# Nicotinuric acid

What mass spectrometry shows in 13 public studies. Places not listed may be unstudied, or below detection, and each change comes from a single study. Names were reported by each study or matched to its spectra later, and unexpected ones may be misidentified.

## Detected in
blood plasma (Homo sapiens) | 1 study
blood serum (Homo sapiens) | 1 study
urine (Homo sapiens) | 1 study
bone marrow (Mus musculus) | 1 study
kidney cortex (Mus musculus) | 1 study
intestinal organoids (Mus musculus) | 1 study
liver (Mus musculus) | 1 study
urine (Mus musculus) | 1 study
urine (Mus musculus with Bacteroides thetaiotaomicron with Collinsella aerofaciens with Eubacterium rectale with Parabacteroides distasonis with Edwardsiella tarda) | 1 study
urine (Mus musculus with Bacteroides thetaiotaomicron with Collinsella aerofaciens with Eubacterium rectale with Parabacteroides distasonis with Edwardsiella tarda with Clostridium sporogenes) | 1 study
kidney (Mus musculus) | 1 study
urine (Rattus norvegicus) | 1 study
blood plasma (Sorex araneus) | 1 study
cultured cells (Veillonella parvula) | 1 study
feces (microbial community with Homo sapiens) | 1 study

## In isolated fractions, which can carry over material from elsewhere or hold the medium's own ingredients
cultured cells, culture medium (Veillonella parvula) | 1 study
reactor water, culture medium (microbial community) | 1 study

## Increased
urine of adult male Swiss Webster mice; conventional microbiota vs germ-free: 2.7x (n=3)